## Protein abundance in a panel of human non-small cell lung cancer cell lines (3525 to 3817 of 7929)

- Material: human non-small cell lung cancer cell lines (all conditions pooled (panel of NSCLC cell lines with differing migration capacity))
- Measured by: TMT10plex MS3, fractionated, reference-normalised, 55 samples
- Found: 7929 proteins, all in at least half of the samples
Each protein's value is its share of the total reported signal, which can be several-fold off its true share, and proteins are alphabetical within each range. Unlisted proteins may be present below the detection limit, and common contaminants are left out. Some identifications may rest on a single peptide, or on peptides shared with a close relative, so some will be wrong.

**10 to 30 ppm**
- ABCC1 Multidrug resistance-associated protein 1
- ACAD8 Isobutyryl-CoA dehydrogenase, mitochondrial
- ACTR10 Actin-related protein 10
- ACTR1B Beta-centractin
- ADD2 Beta-adducin
- ADGRG6 Adhesion G-protein coupled receptor G6
- ADIRF Adipogenesis regulatory factor
- AFTPH Aftiphilin
- AGAP1 Arf-GAP with GTPase, ANK repeat and PH domain-containing protein 1
- AGO1 Protein argonaute-1
- AIDA Axin interactor, dorsalization-associated protein
- AIFM2 Ferroptosis suppressor protein 1
- AKAP10 A-kinase anchor protein 10, mitochondrial
- ALG13 UDP-N-acetylglucosamine transferase subunit ALG13
- ANAPC5 Anaphase-promoting complex subunit 5
- ANAPC7 Anaphase-promoting complex subunit 7
- ANKZF1 tRNA endonuclease ANKZF1
- ANXA8L1 Annexin A8-like protein 1
- ARHGAP21 Rho GTPase-activating protein 21
- ARHGAP27 Rho GTPase-activating protein 27
- ARID2 AT-rich interactive domain-containing protein 2
- ARID4B AT-rich interactive domain-containing protein 4B
- ARNT Aryl hydrocarbon receptor nuclear translocator
- ARSA Arylsulfatase A
- ATAD1 Outer mitochondrial transmembrane helix translocase
- ATF7IP Activating transcription factor 7-interacting protein 1
- ATP2C1 Calcium-transporting ATPase type 2C member 1
- ATP6V1G1 V-type proton ATPase subunit G 1
- BAP1 Ubiquitin carboxyl-terminal hydrolase BAP1
- BCAT1 Branched-chain-amino-acid aminotransferase, cytosolic
- BCL2L1 Bcl-2-like protein 1
- BCL7A B-cell CLL/lymphoma 7 protein family member A
- BDH1 D-beta-hydroxybutyrate dehydrogenase, mitochondrial
- BIN3 Bridging integrator 3
- BIRC2 Baculoviral IAP repeat-containing protein 2
- BOLA3 BolA-like protein 3
- BORCS5 BLOC-1-related complex subunit 5
- BPGM Bisphosphoglycerate mutase
- C14orf119 Uncharacterized protein C14orf119
- C19orf47 Uncharacterized protein C19orf47
- C1orf198 Uncharacterized protein C1orf198
- C2CD5 C2 domain-containing protein 5
- C2orf49 Ashwin
- CAMK2G Calcium/calmodulin-dependent protein kinase type II subunit gamma
- CC2D1B Coiled-coil and C2 domain-containing protein 1B
- CDCP1 CUB domain-containing protein 1
- CDK4 Cyclin-dependent kinase 4
- CEP43 Centrosomal protein 43
- CHAF1A Chromatin assembly factor 1 subunit A
- CHEK1 Serine/threonine-protein kinase Chk1
- CHML Rab proteins geranylgeranyltransferase component A 2
- CIAO2B Cytosolic iron-sulfur assembly component 2B
- CISD3 CDGSH iron-sulfur domain-containing protein 3, mitochondrial
- CLP1 Polyribonucleotide 5'-hydroxyl-kinase Clp1
- CLTCL1 Clathrin heavy chain 2
- CLU Clusterin
- COG6 Conserved oligomeric Golgi complex subunit 6
- COG8 Conserved oligomeric Golgi complex subunit 8
- COL6A2 Collagen alpha-2(VI) chain
- COMMD6 COMM domain-containing protein 6
- COPS7B COP9 signalosome complex subunit 7b
- CORO2A Coronin-2A
- COX7A2L Cytochrome c oxidase subunit 7A2-like, mitochondrial
- CROCC Rootletin
- CUTC Copper homeostasis protein cutC homolog
- CXorf38 Uncharacterized protein CXorf38
- CYB5R1 NADH-cytochrome b5 reductase 1
- DDHD1 Phospholipase DDHD1
- DDX52 Probable ATP-dependent RNA helicase DDX52
- DDX55 ATP-dependent RNA helicase DDX55
- DDX59 Probable ATP-dependent RNA helicase DDX59
- DENND10P1 Putative DENN domain-containing protein 10 B
- DHRS1 Dehydrogenase/reductase SDR family member 1
- DHX57 Putative ATP-dependent RNA helicase DHX57
- DNAJC11 DnaJ homolog subfamily C member 11
- DOCK1 Dedicator of cytokinesis protein 1
- DSC2 Desmocollin-2
- DSN1 Kinetochore-associated protein DSN1 homolog
- DUSP12 Dual specificity protein phosphatase 12
- E2F4 Transcription factor E2F4
- EDEM2 ER degradation-enhancing alpha-mannosidase-like protein 2
- EIF2AK4 eIF-2-alpha kinase GCN2
- EIF4E2 Eukaryotic translation initiation factor 4E type 2
- ELMO2 Engulfment and cell motility protein 2
- ELOF1 Transcription elongation factor 1 homolog
- EMC7 Endoplasmic reticulum membrane protein complex subunit 7
- EML3 Echinoderm microtubule-associated protein-like 3
- EPS8L1 Epidermal growth factor receptor kinase substrate 8-like protein 1
- ESRP2 Epithelial splicing regulatory protein 2
- FAF2 FAS-associated factor 2
- FAM107B Protein FAM107B
- FKBP7 Peptidyl-prolyl cis-trans isomerase FKBP7
- FMNL2 Formin-like protein 2
- FN3KRP Ketosamine-3-kinase
- FOXRED1 FAD-dependent oxidoreductase domain-containing protein 1
- FSTL1 Follistatin-related protein 1
- GATB Glutamyl-tRNA(Gln) amidotransferase subunit B, mitochondrial
- GCSH Glycine cleavage system H protein, mitochondrial
- GEMIN2 Gem-associated protein 2
- GLMN Glomulin
- GPT2 Alanine aminotransferase 2
- GRB7 Growth factor receptor-bound protein 7
- GSPT2 Eukaryotic peptide chain release factor GTP-binding subunit ERF3B
- GSTT1 Glutathione S-transferase theta-1
- GTF2H1 General transcription factor IIH subunit 1
- GTPBP3 5-taurinomethyluridine-[tRNA] synthase subunit GTPB3, mitochondrial
- HACL1 2-hydroxyacyl-CoA lyase 1
- HAT1 Histone acetyltransferase type B catalytic subunit
- HAUS1 HAUS augmin-like complex subunit 1
- HECTD3 E3 ubiquitin-protein ligase HECTD3
- HEXIM1 Protein HEXIM1
- HM13 Signal peptide peptidase
- HMGN1 Non-histone chromosomal protein HMG-14
- HOOK2 Protein Hook homolog 2
- HSBP1 Heat shock factor-binding protein 1
- HTATSF1 17S U2 SnRNP complex component HTATSF1
- HTRA1 Serine protease HTRA1
- HTRA2 Serine protease HTRA2, mitochondrial
- HUS1 Checkpoint protein HUS1
- IFT74 Intraflagellar transport protein 74 homolog
- INPP1 Inositol polyphosphate 1-phosphatase
- INTS6 Integrator complex subunit 6
- INTS7 Integrator complex subunit 7
- ISOC2 Isochorismatase domain-containing protein 2
- JMJD1C Probable JmjC domain-containing histone demethylation protein 2C
- KIAA1143 Uncharacterized protein KIAA1143
- KIF22 Kinesin-like protein KIF22
- KIFBP KIF-binding protein
- KIN DNA/RNA-binding protein KIN17
- KYAT1 Kynurenine--oxoglutarate transaminase 1
- LIMD1 LIM domain-containing protein 1
- LPCAT1 Lysophosphatidylcholine acyltransferase 1
- LRRFIP2 Leucine-rich repeat flightless-interacting protein 2
- LRWD1 Leucine-rich repeat and WD repeat-containing protein 1
- LSG1 Large subunit GTPase 1 homolog
- LSM1 U6 snRNA-associated Sm-like protein LSm1
- LSR Lipolysis-stimulated lipoprotein receptor
- LUC7L Putative RNA-binding protein Luc7-like 1
- LXN Latexin
- LYRM7 Complex III assembly factor LYRM7
- MAEA E3 ubiquitin-protein transferase MAEA
- MALT1 Mucosa-associated lymphoid tissue lymphoma translocation protein 1
- MAN2A1 Alpha-mannosidase 2
- MAP1LC3B2 Microtubule-associated protein 1 light chain 3 beta 2
- MAP2K2 Dual specificity mitogen-activated protein kinase kinase 2
- MAP3K7 Mitogen-activated protein kinase kinase kinase 7
- MAPK8 Mitogen-activated protein kinase 8
- MARK2 Serine/threonine-protein kinase MARK2
- MBOAT7 Membrane-bound acylglycerophosphatidylinositol O-acyltransferase MBOAT7
- MCAM Cell surface glycoprotein MUC18
- MDK Midkine
- MEPCE 7SK snRNA methylphosphate capping enzyme
- MEX3D RNA-binding protein MEX3D
- MFN1 Mitofusin-1
- MGME1 Mitochondrial genome maintenance exonuclease 1
- MICAL1 [F-actin]-monooxygenase MICAL1
- MICOS13 MICOS complex subunit MIC13
- MKLN1 Muskelin
- MLF2 Myeloid leukemia factor 2
- MLH1 DNA mismatch repair protein Mlh1
- MLST8 Target of rapamycin complex subunit LST8
- MOCS3 Adenylyltransferase and sulfurtransferase MOCS3
- MPDZ Multiple PDZ domain protein
- MPHOSPH8 M-phase phosphoprotein 8
- MRM3 rRNA methyltransferase 3, mitochondrial
- MRPL22 Large ribosomal subunit protein uL22m
- MRPS16 Small ribosomal subunit protein bS16m
- MSH3 DNA mismatch repair protein Msh3
- MSRB2 Methionine-R-sulfoxide reductase B2, mitochondrial
- MTRR Methionine synthase reductase
- MYO1A Unconventional myosin-Ia
- NAGLU Alpha-N-acetylglucosaminidase
- NANP N-acylneuraminate-9-phosphatase
- NAXD ATP-dependent (S)-NAD(P)H-hydrate dehydratase
- NCOA6 Nuclear receptor coactivator 6
- NDUFA2 NADH dehydrogenase [ubiquinone] 1 alpha subcomplex subunit 2
- NOL3 Nucleolar protein 3
- NOP14 Nucleolar protein 14
- NSUN4 5-cytosine rRNA methyltransferase NSUN4
- NT5DC2 5'-nucleotidase domain-containing protein 2
- NUF2 Kinetochore protein Nuf2
- NUP42 Nucleoporin NUP42
- ORC3 Origin recognition complex subunit 3
- ORC5 Origin recognition complex subunit 5
- OSBPL2 Oxysterol-binding protein-related protein 2
- PARG Poly(ADP-ribose) glycohydrolase
- PAXBP1 PAX3- and PAX7-binding protein 1
- PCBD1 Pterin-4-alpha-carbinolamine dehydratase
- PCYT2 Ethanolamine-phosphate cytidylyltransferase
- PDLIM2 PDZ and LIM domain protein 2
- PDRG1 p53 and DNA damage-regulated protein 1
- PDZD11 PDZ domain-containing protein 11
- PECR Peroxisomal trans-2-enoyl-CoA reductase
- PHC3 Polyhomeotic-like protein 3
- PHF10 PHD finger protein 10
- PHF23 PHD finger protein 23
- PHKA1 Phosphorylase b kinase regulatory subunit alpha, skeletal muscle isoform
- PHLDB1 Pleckstrin homology-like domain family B member 1
- PI4KA Phosphatidylinositol 4-kinase alpha
- PIGS GPI-anchor transamidase component PIGS
- PITPNM1 Membrane-associated phosphatidylinositol transfer protein 1
- PLGRKT Plasminogen receptor (KT)
- PNO1 RNA-binding protein PNO1
- PODXL Podocalyxin
- POLA2 DNA polymerase alpha subunit B
- POMP Proteasome maturation protein
- PPP2R5C Serine/threonine-protein phosphatase 2A 56 kDa regulatory subunit gamma isoform
- PPP6R2 Serine/threonine-protein phosphatase 6 regulatory subunit 2
- PSMG3 Proteasome assembly chaperone 3
- PTPN1 Tyrosine-protein phosphatase non-receptor type 1
- PTRHD1 Putative peptidyl-tRNA hydrolase PTRHD1
- RAB3D Ras-related protein Rab-3D
- RAB4A Ras-related protein Rab-4A
- RAB9A Ras-related protein Rab-9A
- RABGAP1L Rab GTPase-activating protein 1-like
- RABIF Guanine nucleotide exchange factor MSS4
- RAP1GAP Rap1 GTPase-activating protein 1
- RBM33 RNA-binding protein 33
- RHOT1 Mitochondrial Rho GTPase 1
- RIGI Antiviral innate immune response receptor RIG-I
- RILPL1 RILP-like protein 1
- RP2 Protein XRP2
- RPTOR Regulatory-associated protein of mTOR
- RPUSD2 Pseudouridylate synthase RPUSD2
- RRAGD Ras-related GTP-binding protein D
- RRP1 Ribosomal RNA processing protein 1 homolog A
- RTF2 Replication termination factor 2
- SAMM50 Sorting and assembly machinery component 50 homolog
- SAR1B Small COPII coat GTPase SAR1B
- SCLY Selenocysteine lyase
- SDE2 Splicing regulator SDE2
- SEC11A Signal peptidase complex catalytic subunit SEC11A
- SEC63 Translocation protein SEC63 homolog
- SEPTIN5 Septin-5
- SEPTIN6 Septin-6
- SERPINE2 Glia-derived nexin
- SETD1A Histone-lysine N-methyltransferase SETD1A
- SETDB1 Histone-lysine N-methyltransferase SETDB1
- SHOC2 Leucine-rich repeat protein SHOC-2
- SHROOM3 Protein Shroom3
- SIRT1 NAD-dependent protein deacetylase sirtuin-1
- SLC25A12 Electrogenic aspartate/glutamate antiporter SLC25A12, mitochondrial
- SLU7 Pre-mRNA-splicing factor SLU7
- SMAP2 Stromal membrane-associated protein 2
- SMARCD1 SWI/SNF-related matrix-associated actin-dependent regulator of chromatin subfamily D member 1
- SMG8 Nonsense-mediated mRNA decay factor SMG8
- SMG9 Nonsense-mediated mRNA decay factor SMG9
- SNAP23 Synaptosomal-associated protein 23
- SNX4 Sorting nexin-4
- SPRYD4 SPRY domain-containing protein 4
- STAMBPL1 AMSH-like protease
- STK39 STE20/SPS1-related proline-alanine-rich protein kinase
- STX5 Syntaxin-5
- SYNM Synemin
- SYTL1 Synaptotagmin-like protein 1
- TBC1D2 TBC1 domain family member 2A
- TCAF1 TRPM8 channel-associated factor 1
- TELO2 Telomere length regulation protein TEL2 homolog
- TERF2IP Telomeric repeat-binding factor 2-interacting protein 1
- TM9SF2 Transmembrane 9 superfamily member 2
- TMEM126A Transmembrane protein 126A
- TOPBP1 DNA topoisomerase 2-binding protein 1
- TPRKB EKC/KEOPS complex subunit TPRKB
- TRIM24 Transcription intermediary factor 1-alpha
- TRIM29 Tripartite motif-containing protein 29
- TRIM32 E3 ubiquitin-protein ligase TRIM32
- TRPT1 tRNA 2'-phosphotransferase 1
- TSC2 Tuberin
- TSPYL5 Testis-specific Y-encoded-like protein 5
- TTI2 TELO2-interacting protein 2
- UBE2L6 Ubiquitin/ISG15-conjugating enzyme E2 L6
- UBL5 Ubiquitin-like protein 5
- UCKL1 Uridine-cytidine kinase-like 1
- UFSP2 Ufm1-specific protease 2
- UHRF2 E3 ubiquitin-protein ligase UHRF2
- UIMC1 BRCA1-A complex subunit RAP80
- USP19 Ubiquitin carboxyl-terminal hydrolase 19
- USP25 Ubiquitin carboxyl-terminal hydrolase 25
- USP3 Ubiquitin carboxyl-terminal hydrolase 3
- USP4 Ubiquitin carboxyl-terminal hydrolase 4
- VPS25 Vacuolar protein-sorting-associated protein 25
- VPS52 Vacuolar protein sorting-associated protein 52 homolog
- WASHC3 WASH complex subunit 3
- WDFY1 WD repeat and FYVE domain-containing protein 1
- WDR55 WD repeat-containing protein 55
- WDR89 WD repeat-containing protein 89
- XAB2 Pre-mRNA-splicing factor SYF1
- XPNPEP3 Xaa-Pro aminopeptidase 3
- ZC3HAV1L Zinc finger CCCH-type antiviral protein 1-like
- ZFYVE19 Abscission/NoCut checkpoint regulator
- ZMIZ1 Zinc finger MIZ domain-containing protein 1
- ZMYM4 Zinc finger MYM-type protein 4
- ZNF217 Zinc finger protein 217